== Metabolites annotated in tomato (Solanum lycopersicum) fruit core by positive-mode LC-MS/MS ==

The central core tissue of tomato fruit was extracted and analysed by untargeted liquid chromatography–tandem mass spectrometry in positive ionization mode. The samples came from a study of endophytes, microbes that live inside plant tissues without causing disease, and combine fruit from inoculated and uninoculated plants. Compounds were named by matching fragmentation spectra to reference libraries.

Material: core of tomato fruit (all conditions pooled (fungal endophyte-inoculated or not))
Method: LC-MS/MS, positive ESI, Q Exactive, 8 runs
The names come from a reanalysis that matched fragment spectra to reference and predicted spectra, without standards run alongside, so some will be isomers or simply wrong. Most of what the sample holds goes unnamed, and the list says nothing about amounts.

name,runs seen in
Feruloyltyramine,8/8
Phosphocholine,8/8
Caffeoylputrescine,6/8
Citric acid,6/8
Feruloylputrescine,6/8
Pantothenic acid,6/8
Uracil,6/8
gamma-Glutamylcysteine,5/8
gamma-Glutamylglutamic acid,5/8
Guanine,5/8
N-Feruloyl-3-methoxytyramine,5/8
AMP,4/8
Feruloylagmatine,4/8
Glycerophosphocholine,4/8
N6-Threonylcarbamoyladenosine,4/8
Spermidine,4/8
"3,4,5-Tricaffeoylquinic acid",3/8
Glutamine,3/8
Val-Tyr,3/8
4-Guanidinobutanoic acid,2/8
Asp-Phe,2/8
Citrulline,2/8
Coumaroylagmatine,2/8
Cysteinylglycine,2/8
Histidine,2/8
N-(4-acetamidobutyl)-3-(4-hydroxy-3-methoxyphenyl)prop-2-enamide,2/8
N-trans-Sinapoyltyramine,2/8
S-Methylmethionine,2/8
Syringic acid,2/8

Hydroxycinnamic acid amides stand out: feruloyltyramine, caffeoylputrescine, feruloylputrescine, feruloylagmatine and coumaroylagmatine are all phenylpropanoid conjugates of amines. Many plants use them in cell-wall reinforcement and defence. Small polar primary metabolites such as citric acid, glutamine, spermidine and nucleobases make up much of the remaining annotations.